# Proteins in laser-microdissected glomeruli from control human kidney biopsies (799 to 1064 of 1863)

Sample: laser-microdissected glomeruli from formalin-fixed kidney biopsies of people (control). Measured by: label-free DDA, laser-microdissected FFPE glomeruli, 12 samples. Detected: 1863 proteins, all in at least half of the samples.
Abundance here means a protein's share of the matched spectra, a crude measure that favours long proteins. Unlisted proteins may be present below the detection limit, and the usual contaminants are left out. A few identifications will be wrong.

gene	accession	protein name	amount (ppm)	found in
DPP4	P27487	Dipeptidyl peptidase 4	260	11/12
PNP	P00491	Purine nucleoside phosphorylase	260	12/12
RBP4	P02753	Retinol-binding protein 4	260	12/12
CRK	P46108	Adapter molecule crk	260	12/12
AIF1L	Q9BQI0	Allograft inflammatory factor 1-like	260	12/12
GSR	P00390	Glutathione reductase, mitochondrial	260	12/12
COX4I1	P13073	Cytochrome c oxidase subunit 4 isoform 1, mitochondrial	260	12/12
PSMD11	O00231	26S proteasome non-ATPase regulatory subunit 11	260	12/12
MT-CO2	P00403	Cytochrome c oxidase subunit 2	260	12/12
EIF4A1	P60842	Eukaryotic initiation factor 4A-I	260	12/12
RBM14	Q96PK6	RNA-binding protein 14	260	12/12
CUTA	O60888	Protein CutA	260	12/12
ELAVL4/ELAVL2/ELAVL1	P26378	ELAV-like protein 4	250	12/12
UBE2L5/UBE2L3	A0A1B0GUS4	Ubiquitin-conjugating enzyme E2 L5	250	12/12
RIDA	P52758	2-iminobutanoate/2-iminopropanoate deaminase	250	12/12
AK2	P54819	Adenylate kinase 2, mitochondrial	250	12/12
MYH14	Q7Z406	Myosin-14	250	12/12
OSTF1	Q92882	Osteoclast-stimulating factor 1	250	12/12
ITIH4	Q14624	Inter-alpha-trypsin inhibitor heavy chain H4	250	11/12
PLIN3	O60664	Perilipin-3	250	12/12
HNRNPH2	P55795	Heterogeneous nuclear ribonucleoprotein H2	250	12/12
CALU	O43852	Calumenin	250	12/12
SAE1	Q9UBE0	SUMO-activating enzyme subunit 1	250	10/12
MTDH	Q86UE4	Protein LYRIC	250	12/12
PFKM	P08237	ATP-dependent 6-phosphofructokinase, muscle type	250	11/12
QPRT	Q15274	Nicotinate-nucleotide pyrophosphorylase [carboxylating]	250	10/12
GSTM1/GSTM4	P09488	Glutathione S-transferase Mu 1	250	9/12
B2M	P61769	Beta-2-microglobulin	250	12/12
RPS5	P46782	Small ribosomal subunit protein uS7	250	12/12
SH3GLB1	Q9Y371	Endophilin-B1	250	12/12
SARS1	P49591	Serine--tRNA ligase, cytoplasmic	250	12/12
U2AF2	P26368	Splicing factor U2AF 65 kDa subunit	250	11/12
HNRNPF	P52597	Heterogeneous nuclear ribonucleoprotein F	250	12/12
KARS1	Q15046	Lysine--tRNA ligase	250	12/12
RPL24	P83731	Large ribosomal subunit protein eL24	250	12/12
RAB1C/RAB1B	Q92928	Putative Ras-related protein Rab-1C	240	12/12
RPL11	P62913	Large ribosomal subunit protein uL5	240	12/12
COX5A	P20674	Cytochrome c oxidase subunit 5A, mitochondrial	240	12/12
KRT19	P08727	Keratin, type I cytoskeletal 19	240	12/12
VASN	Q6EMK4	Vasorin	240	12/12
PSMA2	P25787	Proteasome subunit alpha type-2	240	12/12
PBLD	P30039	Phenazine biosynthesis-like domain-containing protein	240	10/12
ARF4	P18085	ADP-ribosylation factor 4	240	11/12
SRGAP2/SRGAP2C/SRGAP2B	O75044	SLIT-ROBO Rho GTPase-activating protein 2	240	12/12
SNCA/SNCB	P37840	Alpha-synuclein	240	12/12
TPM2	P07951	Tropomyosin beta chain	240	12/12
SEPTIN8	Q92599	Septin-8	240	12/12
RPL18A	Q02543	Large ribosomal subunit protein eL20	240	12/12
PDCD6	O75340	Programmed cell death protein 6	240	12/12
GGT5	P36269	Glutathione hydrolase 5 proenzyme	240	12/12
PSMC6	P62333	26S proteasome regulatory subunit 10B	240	12/12
RPL13A/RPL13AP3	P40429	Large ribosomal subunit protein uL13	240	12/12
AKR1C4/AKR1C3	P17516	Aldo-keto reductase family 1 member C4	240	11/12
FTCD	O95954	Formimidoyltransferase-cyclodeaminase	240	9/12
RAB10	P61026	Ras-related protein Rab-10	240	12/12
ALAD	P13716	Delta-aminolevulinic acid dehydratase	240	12/12
HIBADH	P31937	3-hydroxyisobutyrate dehydrogenase, mitochondrial	240	12/12
EIF3CL/EIF3C	B5ME19	Eukaryotic translation initiation factor 3 subunit C-like protein	240	12/12
SRI	P30626	Sorcin	240	12/12
CFHR1	Q03591	Complement factor H-related protein 1	240	12/12
EXOC3L2	Q2M3D2	Exocyst complex component 3-like protein 2	230	12/12
GNAQ	P50148	Guanine nucleotide-binding protein G(q) subunit alpha	230	12/12
TWF1	Q12792	Twinfilin-1	230	12/12
C4B	P0C0L5	Complement C4-B	230	10/12
CD81	P60033	CD81 antigen	230	12/12
IGLC7/IGLC6/IGLC2/…	A0M8Q6	Immunoglobulin lambda constant 7	230	11/12
SLC25A5/SLC25A31	P05141	ADP/ATP translocase 2	230	12/12
PSMC2	P35998	26S proteasome regulatory subunit 7	230	12/12
SNX3	O60493	Sorting nexin-3	230	12/12
NAPRT	Q6XQN6	Nicotinate phosphoribosyltransferase	230	10/12
RTRAF	Q9Y224	RNA transcription, translation and transport factor protein	230	11/12
EIF4A3	P38919	Eukaryotic initiation factor 4A-III	230	12/12
SNRNP70	P08621	U1 small nuclear ribonucleoprotein 70 kDa	230	12/12
SERBP1	Q8NC51	SERPINE1 mRNA-binding protein 1	230	12/12
HNRNPDL	O14979	Heterogeneous nuclear ribonucleoprotein D-like	230	12/12
ARL6IP5	O75915	PRA1 family protein 3	230	11/12
PSMB3	P49720	Proteasome subunit beta type-3	230	12/12
APMAP	Q9HDC9	Adipocyte plasma membrane-associated protein	230	11/12
GMFB	P60983	Glia maturation factor beta	230	12/12
SULT1A3/SULT1A4/SULT1A1/…	P0DMM9	Sulfotransferase 1A3	230	10/12
ARHGEF12	Q9NZN5	Rho guanine nucleotide exchange factor 12	230	11/12
SERPING1	P05155	Plasma protease C1 inhibitor	230	11/12
SH3BGRL	O75368	Adapter SH3BGRL	230	12/12
ACSM1/ACSM2A	Q08AH1	Acyl-coenzyme A synthetase ACSM1, mitochondrial	230	7/12
RPS25	P62851	Small ribosomal subunit protein eS25	230	12/12
KHDRBS1/KHDRBS2	Q07666	KH domain-containing, RNA-binding, signal transduction-associated protein 1	230	12/12
EIF2S1	P05198	Eukaryotic translation initiation factor 2 subunit 1	230	12/12
ACLY	P53396	ATP-citrate synthase	230	12/12
PPP1R7	Q15435	Protein phosphatase 1 regulatory subunit 7	230	12/12
TBCA	O75347	Tubulin-specific chaperone A	230	12/12
SYNCRIP	O60506	Heterogeneous nuclear ribonucleoprotein Q	230	12/12
MAL2	Q969L2	Protein MAL2	220	12/12
SARNP	P82979	SAP domain-containing ribonucleoprotein	220	12/12
SSBP1	Q04837	Single-stranded DNA-binding protein, mitochondrial	220	12/12
FAM120A	Q9NZB2	Constitutive coactivator of PPAR-gamma-like protein 1	220	11/12
COPB2	P35606	Coatomer subunit beta'	220	11/12
ASAH1	Q13510	Acid ceramidase	220	12/12
RPL17	P18621	Large ribosomal subunit protein uL22	220	12/12
MAOB	P27338	Amine oxidase [flavin-containing] B	220	12/12
MRGPRF	Q96AM1	Mas-related G-protein coupled receptor member F	220	12/12
STT3A	P46977	Dolichyl-diphosphooligosaccharide--protein glycosyltransferase subunit STT3A	220	12/12
RIPOR1	Q6ZS17	Rho family-interacting cell polarization regulator 1	220	12/12
S100A4	P26447	Protein S100-A4	220	12/12
MAP1S	Q66K74	Microtubule-associated protein 1S	220	11/12
SAR1A	Q9NR31	Small COPII coat GTPase SAR1A	220	12/12
SDHB	P21912	Succinate dehydrogenase [ubiquinone] iron-sulfur subunit, mitochondrial	220	12/12
RUVBL1	Q9Y265	RuvB-like 1	220	12/12
RPS20	P60866	Small ribosomal subunit protein uS10	220	12/12
PRCP	P42785	Lysosomal Pro-X carboxypeptidase	220	12/12
TRIOBP	Q9H2D6	TRIO and F-actin-binding protein	220	12/12
PSMD1	Q99460	26S proteasome non-ATPase regulatory subunit 1	220	12/12
CYCS	P99999	Cytochrome c	220	12/12
RPS21	P63220	Small ribosomal subunit protein eS21	220	12/12
ABLIM2	Q6H8Q1	Actin-binding LIM protein 2	220	12/12
SLC25A3	Q00325	Solute carrier family 25 member 3	220	11/12
EML4	Q9HC35	Echinoderm microtubule-associated protein-like 4	220	12/12
AKR1B15/AKR1B1	C9JRZ8	Aldo-keto reductase family 1 member B15	220	12/12
GPD1L	Q8N335	Glycerol-3-phosphate dehydrogenase 1-like protein	210	12/12
NNT	Q13423	NAD(P) transhydrogenase, mitochondrial	210	12/12
RALA	P11233	Ras-related protein Ral-A	210	12/12
FABP1	P07148	Fatty acid-binding protein, liver	210	12/12
GNG12	Q9UBI6	Guanine nucleotide-binding protein G(I)/G(S)/G(O) subunit gamma-12	210	12/12
NRIP2	Q9BQI9	Nuclear receptor-interacting protein 2	210	12/12
TPT1/TPT1P8	P13693	Translationally-controlled tumor protein	210	12/12
GRB2	P62993	Growth factor receptor-bound protein 2	210	12/12
CMPK1	P30085	UMP-CMP kinase	210	12/12
MAPT	P10636	Microtubule-associated protein tau	210	10/12
SNRPD2	P62316	Small nuclear ribonucleoprotein Sm D2	210	12/12
IGHG4	P01861	Immunoglobulin heavy constant gamma 4	210	11/12
KCTD12	Q96CX2	BTB/POZ domain-containing protein KCTD12	210	12/12
TUBA4A	P68366	Tubulin alpha-4A chain	210	12/12
KHK	P50053	Ketohexokinase	210	11/12
AP1G1	O43747	AP-1 complex subunit gamma-1	210	10/12
EFNB1	P98172	Ephrin-B1	210	12/12
ORM1	P02763	Alpha-1-acid glycoprotein 1	210	12/12
DDTL/DDT	A6NHG4	D-dopachrome decarboxylase-like protein	210	12/12
SUCLA2	Q9P2R7	Succinate--CoA ligase [ADP-forming] subunit beta, mitochondrial	210	12/12
AP3D1	O14617	AP-3 complex subunit delta-1	210	11/12
AP3B1/AP3B2	O00203	AP-3 complex subunit beta-1	210	11/12
BST1	Q10588	ADP-ribosyl cyclase/cyclic ADP-ribose hydrolase 2	210	12/12
RAD23A	P54725	UV excision repair protein RAD23 homolog A	210	12/12
EIF4G1	Q04637	Eukaryotic translation initiation factor 4 gamma 1	210	12/12
LUM	P51884	Lumican	210	11/12
CORO1C	Q9ULV4	Coronin-1C	210	11/12
ATP6V1E1/ATP6V1E2	P36543	V-type proton ATPase subunit E 1	200	12/12
COX5B	P10606	Cytochrome c oxidase subunit 5B, mitochondrial	200	12/12
HIBCH	Q6NVY1	3-hydroxyisobutyryl-CoA hydrolase, mitochondrial	200	12/12
RPS24	P62847	Small ribosomal subunit protein eS24	200	11/12
EHD2	Q9NZN4	EH domain-containing protein 2	200	12/12
DBI	P07108	Acyl-CoA-binding protein	200	12/12
CPT1A	P50416	Carnitine O-palmitoyltransferase 1, liver isoform	200	11/12
PTPA	Q15257	Serine/threonine-protein phosphatase 2A activator	200	12/12
HPRT1/PRTFDC1	P00492	Hypoxanthine-guanine phosphoribosyltransferase	200	12/12
PSMC5	P62195	26S proteasome regulatory subunit 8	200	12/12
BCL2L13	Q9BXK5	Bcl-2-like protein 13	200	12/12
ALDH1L1/ALDH1L2	O75891	Cytosolic 10-formyltetrahydrofolate dehydrogenase	200	11/12
UBA2	Q9UBT2	SUMO-activating enzyme subunit 2	200	11/12
RPS23	P62266	Small ribosomal subunit protein uS12	200	12/12
RPS27	P42677	Small ribosomal subunit protein eS27	200	12/12
SLC25A1	P53007	Tricarboxylate transport protein, mitochondrial	200	12/12
ETHE1	O95571	Persulfide dioxygenase ETHE1, mitochondrial	200	12/12
SLC25A13	Q9UJS0	Electrogenic aspartate/glutamate antiporter SLC25A13, mitochondrial	200	11/12
PRKCA	P17252	Protein kinase C alpha type	200	12/12
PDXK	O00764	Pyridoxal kinase	200	12/12
PLPP3	O14495	Phospholipid phosphatase 3	200	12/12
FARP2/FARP1	O94887	FERM, ARHGEF and pleckstrin domain-containing protein 2	200	12/12
NDRG2	Q9UN36	Protein NDRG2	200	11/12
MIF	P14174	Macrophage migration inhibitory factor	200	12/12
ABI1	Q8IZP0	Abl interactor 1	200	12/12
GET3	O43681	ATPase GET3	200	12/12
PPP2CB	P62714	Serine/threonine-protein phosphatase 2A catalytic subunit beta isoform	190	12/12
PRX	Q9BXM0	Periaxin	190	11/12
S100A16	Q96FQ6	Protein S100-A16	190	12/12
BLVRA	P53004	Biliverdin reductase A	190	12/12
GIMAP6/GIMAP4	Q6P9H5	GTPase IMAP family member 6	190	12/12
RO60	P10155	RNA-binding protein RO60	190	12/12
RNPEP	Q9H4A4	Aminopeptidase B	190	12/12
HUWE1	Q7Z6Z7	E3 ubiquitin-protein ligase HUWE1	190	12/12
IGKV3-20	P01619	Immunoglobulin kappa variable 3-20	190	11/12
HNRNPAB	Q99729	Heterogeneous nuclear ribonucleoprotein A/B	190	12/12
ABRACL	Q9P1F3	Costars family protein ABRACL	190	12/12
SUB1	P53999	Activated RNA polymerase II transcriptional coactivator p15	190	12/12
SH3BGRL2	Q9UJC5	SH3 domain-binding glutamic acid-rich-like protein 2	190	11/12
H1-5	P16401	Histone H1.5	190	11/12
ARCN1	P48444	Coatomer subunit delta	190	12/12
TXNDC17	Q9BRA2	Thioredoxin domain-containing protein 17	190	12/12
TMEM43	Q9BTV4	Transmembrane protein 43	190	12/12
NDUFV1	P49821	NADH dehydrogenase [ubiquinone] flavoprotein 1, mitochondrial	190	12/12
RBBP4/RBBP7	Q09028	Histone-binding protein RBBP4	190	12/12
SF3B2	Q13435	Splicing factor 3B subunit 2	190	12/12
ARRB2/ARRB1	P32121	Beta-arrestin-2	190	12/12
SAMHD1	Q9Y3Z3	Deoxynucleoside triphosphate triphosphohydrolase SAMHD1	190	11/12
TRIM25	Q14258	E3 ubiquitin/ISG15 ligase TRIM25	190	11/12
RPL26/RPL26L1	P61254	Large ribosomal subunit protein uL24	190	11/12
FERMT3	Q86UX7	Fermitin family homolog 3	190	12/12
CPNE8/CPNE9/CPNE5	Q86YQ8	Copine-8	190	12/12
RANBP1/PKIB	P43487	Ran-specific GTPase-activating protein	190	12/12
QARS1	P47897	Glutamine--tRNA ligase	190	12/12
H2BK1/H2BC12/H2BC12L/…	A0A2R8Y619	Histone H2B type 2-K1	190	10/12
HEBP1	Q9NRV9	Heme-binding protein 1	190	12/12
PSMB4	P28070	Proteasome subunit beta type-4	190	12/12
RPLP1	P05386	Large ribosomal subunit protein P1	190	12/12
G6PD	P11413	Glucose-6-phosphate 1-dehydrogenase	190	12/12
SF3B1	O75533	Splicing factor 3B subunit 1	190	11/12
WASF3/WASF2	Q9UPY6	Actin-binding protein WASF3	190	12/12
PRKACA	P17612	cAMP-dependent protein kinase catalytic subunit alpha	190	12/12
PSMB8	P28062	Proteasome subunit beta type-8	190	11/12
NIT1	Q86X76	Deaminated glutathione amidase	190	12/12
SHMT1	P34896	Serine hydroxymethyltransferase, cytosolic	180	12/12
LMAN1	P49257	Protein ERGIC-53	180	12/12
NTN4	Q9HB63	Netrin-4	180	11/12
API5	Q9BZZ5	Apoptosis inhibitor 5	180	12/12
RPS14	P62263	Small ribosomal subunit protein uS11	180	12/12
PRPF8	Q6P2Q9	Pre-mRNA-processing-splicing factor 8	180	12/12
FNBP1L	Q5T0N5	Formin-binding protein 1-like	180	12/12
TUBB8	Q3ZCM7	Tubulin beta-8 chain	180	12/12
RPL27	P61353	Large ribosomal subunit protein eL27	180	12/12
CBX5/CBX1/CBX3	P45973	Chromobox protein homolog 5	180	12/12
S100A10	P60903	Protein S100-A10	180	12/12
SBDS	Q9Y3A5	Ribosome maturation protein SBDS	180	12/12
ANPEP	P15144	Aminopeptidase N	180	10/12
PTGES3	Q15185	Prostaglandin E synthase 3	180	12/12
ITM2B	Q9Y287	Integral membrane protein 2B	180	11/12
BLMH	Q13867	Bleomycin hydrolase	180	12/12
ANGPTL6	Q8NI99	Angiopoietin-related protein 6	180	10/12
GLS	O94925	Glutaminase kidney isoform, mitochondrial	180	12/12
ADIRF	Q15847	Adipogenesis regulatory factor	180	12/12
DHX15	O43143	ATP-dependent RNA helicase DHX15	180	11/12
PCCB	P05166	Propionyl-CoA carboxylase beta chain, mitochondrial	180	11/12
ATP5MG	O75964	ATP synthase F(0) complex subunit g, mitochondrial	180	12/12
PSMA4	P25789	Proteasome subunit alpha type-4	180	12/12
OLA1	Q9NTK5	Obg-like ATPase 1	180	12/12
ATP5MF	P56134	ATP synthase F(0) complex subunit f, mitochondrial	180	11/12
ITIH2	P19823	Inter-alpha-trypsin inhibitor heavy chain H2	180	11/12
IST1	P53990	IST1 homolog	180	11/12
TOR1AIP1	Q5JTV8	Torsin-1A-interacting protein 1	180	12/12
APOA2	P02652	Apolipoprotein A-II	180	11/12
S100A13	Q99584	Protein S100-A13	180	11/12
JCHAIN	P01591	Immunoglobulin J chain	180	11/12
H2AZ1/H2AZ2	P0C0S5	Histone H2A.Z	180	10/12
FIS1	Q9Y3D6	Mitochondrial fission 1 protein	180	12/12
PGRMC2	O15173	Membrane-associated progesterone receptor component 2	180	12/12
STX12	Q86Y82	Syntaxin-12	170	12/12
ATP5PB	P24539	ATP synthase peripheral stalk subunit b, mitochondrial	170	11/12
RAB5A	P20339	Ras-related protein Rab-5A	170	12/12
OTUB1	Q96FW1	Ubiquitin thioesterase OTUB1	170	12/12
MARS1	P56192	Methionine--tRNA ligase, cytoplasmic	170	10/12
A1BG	P04217	Alpha-1B-glycoprotein	170	10/12
MOGS	Q13724	Mannosyl-oligosaccharide glucosidase	170	12/12
AARS1	P49588	Alanine--tRNA ligase, cytoplasmic	170	12/12
LHPP	Q9H008	Phospholysine phosphohistidine inorganic pyrophosphate phosphatase	170	11/12
PSMD6	Q15008	26S proteasome non-ATPase regulatory subunit 6	170	11/12
ELOB	Q15370	Elongin-B	170	10/12
CARHSP1	Q9Y2V2	Calcium-regulated heat-stable protein 1	170	11/12
RPL35A	P18077	Large ribosomal subunit protein eL33	170	11/12
G3BP1	Q13283	Ras GTPase-activating protein-binding protein 1	170	12/12
RBM39/RBM23	Q14498	RNA-binding protein 39	170	11/12
ERH	P84090	Enhancer of rudimentary homolog	170	12/12
MACROH2A2	Q9P0M6	Core histone macro-H2A.2	170	12/12
RAB5B	P61020	Ras-related protein Rab-5B	170	12/12
STOML2	Q9UJZ1	Stomatin-like protein 2, mitochondrial	170	12/12
NDUFS3	O75489	NADH dehydrogenase [ubiquinone] iron-sulfur protein 3, mitochondrial	170	11/12
ORM2	P19652	Alpha-1-acid glycoprotein 2	170	12/12
HDGFL3	Q9Y3E1	Hepatoma-derived growth factor-related protein 3	170	12/12
RPL28	P46779	Large ribosomal subunit protein eL28	170	12/12
PTMS	P20962	Parathymosin	170	12/12